== Copb1 Coatomer subunit beta, Mus musculus (entries 1 to 249 of 499) ==

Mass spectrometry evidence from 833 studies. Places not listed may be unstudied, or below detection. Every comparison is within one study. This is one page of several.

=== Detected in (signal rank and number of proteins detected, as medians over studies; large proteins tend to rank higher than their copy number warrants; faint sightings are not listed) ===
* lacrimal gland	#40 of 1500 (1 study)
* B16-F10 cells	#110 of 7400 (1 study)
* embryo head	#150 of 7400 (1 study)
* lung fibroblasts	#150 of 7100 (1 study)
* sublingual gland	#130 of 3900 (1 study)
* mini-oocytes	#180 of 6000 (1 study)
* submandibular gland	#150 of 3900 (1 study)
* B16 cells	#180 of 5600 (1 study)
* proximal colon	#190 of 5900 (1 study)
* pericytes	#180 of 5000 (1 study)
* colon epithelium (Mus musculus with Citrobacter rodentium)	#200 of 6300 (1 study)
* LLC cells	#200 of 5500 (1 study)
* blood myeloid cells	#220 of 6000 (1 study)
* glomeruli	#290 of 9700 (1 study)
* distal colon	#230 of 6000 (1 study)
* liver endothelial cells	#200 of 4100 (1 study)
* spinal cord neural stem cells	#230 of 5400 (1 study)
* pancreas	#230 of 4800 (4 studies, 88 to 410)
* pancreatic islets	#240 of 5500 (7 studies, 110 to 340)
* skin fibroblasts	#250 of 5400 (1 study)
* fibroblasts	#290 of 6400 (2 studies, 230 to 350)
* iKras PDAC cells	#270 of 5100 (1 study)
* cortical neurons (Mus musculus with West Nile virus)	#270 of 4800 (1 study)
* germinal vesicle oocytes	#240 of 3800 (2 studies, 240 to 250)
* podocytes	#300 of 5500 (2 studies, 210 to 380)
* alveolar type 2 cells	#260 of 3700 (1 study)
* Paneth cells	#280 of 4600 (1 study)
* preosteoclasts	#310 of 5600 (1 study)
* lymph node fibroblastic reticular cells	#220 of 2800 (1 study)
* liver sinusoidal endothelial cells	#350 of 6500 (1 study)
* NCU10K cells	#260 of 3600 (1 study)
* RAW264.7 cells (Mus musculus with Streptococcus suis)	#240 of 2800 (1 study)
* lymph node T cells	#370 of 7000 (1 study)
* Paneth cells (Mus musculus with Salmonella enterica)	#310 of 4600 (1 study)
* somites	#400 of 7500 (1 study)
* gastric epithelial cells	#310 of 4400 (1 study)
* KPK cells	#280 of 3700 (1 study)
* cardiac endothelial cells	#220 of 2100 (1 study)
* activated CD4+ T cells	#320 of 4600 (2 studies)
* anterior presomitic mesoderm	#420 of 7500 (1 study)
* activated B cells	#430 of 7800 (2 studies, 250 to 600)
* forepaw	#290 of 3500 (1 study)
* 2-cell embryo	#210 of 1800 (2 studies, 200 to 220)
* cytotoxic T cells	#410 of 6600 (5 studies, 350 to 470)
* AML cells	#380 of 5600 (1 study)
* colon epithelial cells	#350 of 4700 (5 studies, 120 to 510)
* back skin	#300 of 3600 (1 study)
* 8-cell embryo	#220 of 1900 (4 studies, 140 to 630)
* muscle satellite cells	#270 of 2700 (1 study)
* ML-1 cells	#430 of 7000 (1 study)
* pancreatic beta cells	#270 of 2700 (2 studies, 230 to 310)
* blood progenitor cells	#470 of 8300 (1 study)
* 4-cell embryo	#210 of 1700 (4 studies, 150 to 690)
* diaphragm	#410 of 6100 (1 study)
* MH22a cells	#410 of 6300 (1 study)
* 1-cell embryo	#230 of 2000 (2 studies, 220 to 250)
* bEnd.3 cells	#380 of 5300 (2 studies, 230 to 530)
* activated splenocytes	#370 of 5000 (1 study)
* E0771 cells	#410 of 6000 (1 study)
* N9 microglia	#420 of 6300 (1 study)
* posterior presomitic mesoderm	#450 of 7400 (1 study)
* spinal cord stem cell cultures	#380 of 4900 (1 study)
* IMG microglial cells	#480 of 7700 (2 studies, 400 to 560)
* metaphase II oocytes	#220 of 1600 (1 study)
* oocytes and preimplantation embryos	#280 of 2600 (1 study)
* MIN6 cells	#420 of 5600 (2 studies, 140 to 700)
* alveolar macrophages	#350 of 4000 (1 study)
* forebrain excitatory neurons	#380 of 4700 (1 study)
* NSC-34 cells	#450 of 6300 (1 study)
* forebrain	#490 of 7600 (1 study)
* TtT/GF cells	#260 of 2000 (1 study)
* cardiac outflow tract	#460 of 6200 (1 study)
* large intestine	#500 of 7300 (1 study)
* C2C12 cells	#460 of 6100 (2 studies, 450 to 460)
* spleen B cells	#450 of 5900 (2 studies, 370 to 530)
* γδT17 cells	#460 of 6100 (1 study)
* Th2 cells	#500 of 7200 (2 studies, 450 to 560)
* colon	#340 of 3300 (12 studies, middle half 290 to 670)
* intestinal organoids	#410 of 4600 (3 studies, 220 to 460)
* calvarial osteoblasts	#430 of 4800 (1 study)
* full-grown oocytes	#350 of 3200 (2 studies, 300 to 390)
* glomerular endothelial cells	#390 of 4000 (1 study)
* small intestine	#450 of 5200 (3 studies, 340 to 730)
* Ba/F3 cells	#440 of 4900 (3 studies, 270 to 440)
* nucleus pulposus	#410 of 4300 (1 study)
* head	#480 of 5800 (1 study)
* MutuDC cells	#510 of 6400 (1 study)
* NIH-3T3 cells	#440 of 4600 (8 studies, middle half 330 to 570)
* tenocytes	#520 of 6200 (1 study)
* LM3 cells	#500 of 5800 (1 study)
* lung tumor	#470 of 5000 (2 studies, 460 to 480)
* spermatocytes	#560 of 7000 (1 study)
* cortical astrocytes	#410 of 3900 (2 studies, 290 to 540)
* neural progenitor cells	#320 of 2400 (3 studies, 220 to 900)
* CGR8 cells	#520 of 6000 (1 study)
* cancer-associated fibroblasts	#500 of 5500 (1 study)
* T-cell blasts	#430 of 4100 (1 study)
* KP-1 cells	#410 of 3600 (1 study)
* gastruloids	#480 of 5000 (1 study)
* reprogrammed hepatocytes	#430 of 3800 (1 study)
* ileum	#280 of 1600 (3 studies, 190 to 570)
* cecum	#450 of 4200 (1 study)
* embryo	#520 of 5400 (2 studies, 390 to 640)
* cortical cultures	#470 of 4200 (1 study)
* spleen T cells	#420 of 3300 (1 study)
* pancreatic epithelial cells	#530 of 5400 (1 study)
* bone marrow monocytes	#460 of 4100 (1 study)
* peritoneal exudate cells	#500 of 4700 (1 study)
* spinal cord macrophages	#660 of 8400 (1 study)
* hepatocellular carcinoma tumor	#240 of 1100 (1 study)
* B cells	#570 of 6000 (3 studies, 190 to 1700)
* round spermatids	#570 of 6100 (2 studies, 510 to 640)
* bone marrow neutrophils	#450 of 3700 (4 studies, 310 to 770)
* natural killer cells	#500 of 4600 (2 studies, 310 to 680)
* lens fiber cells	#360 of 2300 (1 study)
* intestinal epithelial cells	#640 of 7300 (1 study)
* morula	#370 of 2400 (4 studies, 190 to 850)
* CLU177 cells	#480 of 4100 (1 study)
* colon (Mus musculus with Citrobacter rodentium)	#530 of 4700 (1 study)
* neural retina	#610 of 6200 (2 studies, 470 to 740)
* cortical cultures (Mus musculus with Human alphaherpesvirus 1)	#490 of 4100 (1 study)
* embryonic fibroblasts	#540 of 4800 (26 studies, middle half 340 to 640)
* cortico-hippocampal neurons	#480 of 3800 (1 study)
* spleen	#620 of 6300 (12 studies, middle half 450 to 1000)
* oocytes	#460 of 3600 (5 studies, 300 to 680)
* cultured microglia	#660 of 7000 (1 study)
* 3T3-L1 adipocytes	#430 of 3000 (1 study)
* peritoneal mast cells	#540 of 4700 (1 study)
* lineage-negative bone marrow cells	#500 of 4000 (1 study)
* marginal zone B cells	#560 of 4900 (1 study)
* BV-2 cells	#620 of 6000 (5 studies, 450 to 940)
* splenic marginal zone B cells	#560 of 4900 (1 study)
* thymus	#730 of 7800 (3 studies, 700 to 1200)
* neural stem cells	#490 of 3600 (4 studies, 380 to 650)
* testis	#590 of 5200 (9 studies, middle half 500 to 760)
* blastocyst	#540 of 4200 (5 studies, 430 to 2300)
* hippocampal neurons	#710 of 7300 (2 studies, 610 to 820)
* intestinal villus	#270 of 1000 (1 study)
* immortalized macrophages	#500 of 3400 (2 studies, 390 to 610)
* prostate	#470 of 3100 (2 studies, 440 to 510)
* mesangial cells	#510 of 3500 (1 study)
* MPC3 cells	#440 of 2500 (1 study)
* kidney medullary cells	#570 of 4200 (1 study)
* stomach	#780 of 7700 (3 studies, 450 to 990)
* dorsal root ganglion macrophages	#380 of 1900 (1 study)
* cortical thymic epithelial cells	#480 of 2900 (1 study)
* CD8+ T cells	#720 of 6500 (15 studies, middle half 460 to 1000)
* neocortex	#640 of 5100 (1 study)
* osteoclasts	#530 of 3400 (1 study)
* MII oocytes	#660 of 5200 (3 studies, 220 to 720)
* late 2-cell embryo	#670 of 5200 (2 studies, 600 to 730)
* lung	#660 of 5000 (21 studies, middle half 520 to 1300)
* naive CD8+ T cells	#640 of 4700 (2 studies, 480 to 800)
* bone marrow pro/pre-B cells	#600 of 4200 (1 study)
* lens	#520 of 3100 (2 studies, 370 to 670)
* bone marrow inflammatory monocytes	#770 of 6700 (1 study)
* intestinal crypt (Paneth cell-enriched)	#300 of 1000 (1 study)
* midbrain	#670 of 5100 (1 study)
* tail tendon	#460 of 2300 (1 study)
* ovary	#800 of 6900 (2 studies, 530 to 1100)
* Hoxb8-derived neutrophils	#600 of 3900 (1 study)
* MEF cells	#700 of 5100 (1 study)
* blood basophils	#600 of 3700 (1 study)
* leukemia stem cells	#760 of 6100 (2 studies, 590 to 940)
* jejunum	#660 of 4500 (4 studies, 180 to 700)
* granulosa cells	#570 of 3200 (1 study)
* AML12 cells	#650 of 4100 (3 studies, 360 to 770)
* CD4+ T cells	#790 of 6100 (9 studies, middle half 390 to 940)
* lung neutrophils	#640 of 4000 (2 studies, 370 to 910)
* late 1-cell embryo	#740 of 5200 (2 studies, 690 to 790)
* thalamus	#970 of 8800 (1 study)
* T cells	#740 of 5100 (4 studies, 650 to 810)
* paw skin	#860 of 6900 (2 studies, 750 to 970)
* hepatoma cells	#960 of 8600 (1 study)
* colonic mucus	#400 of 1500 (1 study)
* thoracic aorta	#920 of 7900 (1 study)
* kidney	#740 of 5100 (27 studies, middle half 660 to 1100)
* gonadal white adipocytes	#910 of 7600 (1 study)
* kidney glomerulus	#980 of 8800 (1 study)
* retinal progenitor cells	#730 of 4700 (1 study)
* dorsal root ganglion	#940 of 7900 (3 studies, 230 to 1100)
* RAW264.7 cells	#660 of 3800 (6 studies, 350 to 1200)
* spermatogonia	#820 of 5900 (2 studies, 490 to 1200)
* embryonic cerebral cortex	#840 of 6200 (2 studies, 760 to 920)
* Hoxb8-derived macrophages	#770 of 5100 (2 studies, 640 to 900)
* bone marrow-derived macrophages	#640 of 3600 (13 studies, middle half 340 to 810)
* Hoxb8 progenitor cells	#750 of 4800 (1 study)
* colon enterocytes	#420 of 1500 (1 study)
* fetal liver HSPCs	#670 of 3800 (1 study)
* preCFU-E bone marrow progenitors	#730 of 4400 (1 study)
* liver	#740 of 4500 (93 studies, middle half 540 to 960)
* embryonic stem cells	#770 of 4900 (26 studies, middle half 530 to 970)
* Y1 cells	#640 of 3400 (1 study)
* bone marrow	#740 of 4400 (4 studies, 510 to 1100)
* lung adenocarcinoma cells	#830 of 5500 (1 study)
* bone marrow-derived dendritic cells	#600 of 2900 (2 studies, 470 to 740)
* colon secretory progenitor cells	#380 of 1100 (1 study)
* intestinal smooth muscle	#350 of 960 (1 study)
* abscess interface (Mus musculus with Staphylococcus aureus)	#540 of 2200 (1 study)
* ear dermis	#510 of 2000 (1 study)
* GT1-7 cells	#710 of 3700 (1 study)
* small cell lung cancer cells	#880 of 5700 (1 study)
* preMegE bone marrow progenitors	#760 of 4200 (1 study)
* synovial fluid	#520 of 2000 (1 study)
* mIMCD-3 cells	#830 of 5100 (2 studies, 640 to 1000)
* peritoneal macrophages	#970 of 6800 (1 study)
* intestine	#920 of 6000 (4 studies, 660 to 1500)
* pancreatic cancer cells	#1000 of 7100 (1 study)
* naive CD4+ T cells	#700 of 3500 (4 studies, 660 to 780)
* periodontal ligament	#270 of 500 (1 study)
* muscle stem cells	#920 of 5900 (2 studies, 550 to 1300)
* subcutaneous white adipose tissue	#950 of 6100 (3 studies, 900 to 1300)
* Pfa1 cells	#780 of 4100 (1 study)
* primary myoblasts	#870 of 5000 (2 studies, 850 to 890)
* macrophages	#910 of 5500 (2 studies, 890 to 920)
* back skin dermis	#540 of 1900 (1 study)
* gonadal adipose tissue	#990 of 6400 (1 study)
* peripheral nerve	#670 of 2900 (1 study)
* kidney abscess (Mus musculus with Staphylococcus aureus)	#570 of 2100 (1 study)
* mammary tumor cells	#650 of 2700 (1 study)
* hippocampal slice culture	#520 of 1800 (1 study)
* pluripotent stem cells	#1100 of 7000 (1 study)
* inhibitory forebrain neurons	#790 of 3800 (1 study)
* brain endothelial cells	#800 of 3700 (6 studies, 410 to 1200)
* cortical neurons	#930 of 4900 (9 studies, middle half 420 to 1100)
* adipose tissue	#1100 of 6500 (1 study)
* EpH4 cells	#570 of 1800 (1 study)
* corpus callosum	#960 of 5100 (2 studies, 220 to 1700)
* bone marrow-derived macrophages (Mus musculus with Mycobacterium avium)	#630 of 2100 (1 study)
* microglia	#1000 of 5600 (10 studies, middle half 670 to 1200)
* hippocampal CA pyramidal cell layer	#840 of 3800 (1 study)
* heart left ventricle	#890 of 4200 (5 studies, 540 to 1700)
* hematopoietic progenitor cells	#1100 of 6600 (1 study)
* colon absorptive progenitor cells	#560 of 1600 (1 study)
* lung tumor-derived cells	#590 of 1800 (1 study)
* C2C12 myotubes	#860 of 3700 (4 studies, 500 to 1400)
* monocytic MDSCs	#610 of 1900 (1 study)
* activated T cells	#680 of 2300 (1 study)
* prefrontal cortex	#1100 of 5600 (4 studies, 560 to 1800)
* pancreatic cancer organoids	#1000 of 5100 (1 study)
* small intestine epithelium	#950 of 4200 (2 studies, 840 to 1100)
* pre-B cells	#800 of 3000 (2 studies, 630 to 970)
* visceral adipose tissue	#1200 of 6300 (2 studies, 690 to 1600)
* subcutaneous adipose tissue	#1200 of 6200 (2 studies, 770 to 1500)
* CT26 cells	#680 of 2100 (1 study)
* kidney (Mus musculus with Mouse kidney parvovirus)	#670 of 2100 (1 study)
* left atrium	#1100 of 5300 (2 studies, 860 to 1300)
* aorta	#890 of 3600 (5 studies, 680 to 1100)
* mixed forebrain culture	#860 of 3300 (1 study)